**Proteins co-purifying with the bZIP factor FD from Arabidopsis thaliana seedling nuclei**

FD is a bZIP transcription factor that, with 14-3-3 proteins and the mobile florigen protein FT, forms the florigen activation complex that switches on flowering genes at the shoot apex. Seedlings of an fd-3 mutant complemented with an HA- and mCherry-tagged FD under its own promoter were grown in long days, cross-linked with disuccinimidyl glutarate and used to prepare semi-pure nuclei. Tagged FD was pulled down with anti-HA beads and compared with control anti-HA pull-downs.

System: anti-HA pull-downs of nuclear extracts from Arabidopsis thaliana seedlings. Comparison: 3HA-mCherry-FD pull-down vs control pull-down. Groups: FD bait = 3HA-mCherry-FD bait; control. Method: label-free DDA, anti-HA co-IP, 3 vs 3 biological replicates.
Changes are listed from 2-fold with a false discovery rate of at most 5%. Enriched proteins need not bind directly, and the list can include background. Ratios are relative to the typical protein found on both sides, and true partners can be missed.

Of 750 proteins tested, 20 were enriched.

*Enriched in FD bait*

| gene name | accession | protein name | fold change | same direction in | q |
| --- | --- | --- | --- | --- | --- |
| 3xHA-mCherry-FD | 3xHA-mCherry-FD |  | 12000-fold | 3/3 | 1e-06 |
| GRF8 | P48348 | 14-3-3-like protein G-BOX factor 14 kappa | 93-fold | 3/3 | 8e-05 |
| GRF5 | P42645 | 14-3-3-like protein GF14 upsilon | 52-fold | 3/3 | 0.0003 |
| GRF6 | P48349 | 14-3-3-like protein G-BOX factor 14 lambda | 50-fold | 3/3 | 0.004 |
| GRF3 | P42644 | 14-3-3-like protein GF14 psi | 14-fold | 3/3 | 0.006 |
| GRF1 | P42643 | 14-3-3-like protein GF14 chi | 13-fold | 3/3 | 0.01 |
| GRF2 | Q01525 | 14-3-3-like protein GF14 omega | 11-fold | 3/3 | 0.006 |
| GRF10 | P48347 | 14-3-3-like protein GF14 epsilon | 9.3-fold | 3/3 | 0.002 |
| GRF9 | Q96299 | 14-3-3-like protein GF14 mu | 8.1-fold | 3/3 | 0.004 |
| AHASS1 | Q93YZ7 | Acetolactate synthase small subunit 1, chloroplastic | 7.1-fold | 2/2 | 0.03 |
| rpoC1 | P56763 | DNA-directed RNA polymerase subunit beta' | 5.5-fold | 3/3 | 0.03 |
| RH35 | Q9LU46 | DEAD-box ATP-dependent RNA helicase 35 | 5.3-fold | 3/3 | 0.03 |
| DEK1 | Q9SMM8 | DEK domain-containing chromatin-associated protein 1 | 4.4-fold | 3/3 | 0.01 |
| GRF7 | Q96300 | 14-3-3-like protein GF14 nu | 3.6-fold | 3/3 | 0.01 |
| PTAC12 | F4IHY7 | Protein PLASTID TRANSCRIPTIONALLY ACTIVE 12, chloroplastic | 2.9-fold | 3/3 | 0.03 |
| At3g49601 | AT3G49601 | FUNCTIONS IN: molecular_function unknown | 2.7-fold | 3/3 | 0.03 |
| PDS5A | B6EUB3 | Sister chromatid cohesion protein PDS5 homolog A | 2.4-fold | 3/3 | 0.02 |
| FSD3 | Q9FMX0 | Superoxide dismutase [Fe] 3, chloroplastic | 2.2-fold | 3/3 | 0.03 |

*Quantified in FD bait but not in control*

| symbol | protein id | description | replicates detected |
| --- | --- | --- | --- |
| GRF4 | P46077 | 14-3-3-like protein GF14 phi | 3/3 |
| DPBF3 | Q9LES3 | ABSCISIC ACID-INSENSITIVE 5-like protein 2 | 3/3 |

Ten 14-3-3 (GRF) isoforms are enriched with the FD bait, several by ten-fold or more, consistent with 14-3-3 proteins binding the FD C-terminus. The bZIP factor DPBF3 was detected only with the bait, a possible bZIP partner of FD. Chloroplast proteins such as plastid RNA polymerase and PTAC12 also appear, likely reflecting carryover from the semi-pure nuclear preparation; FT was not detected.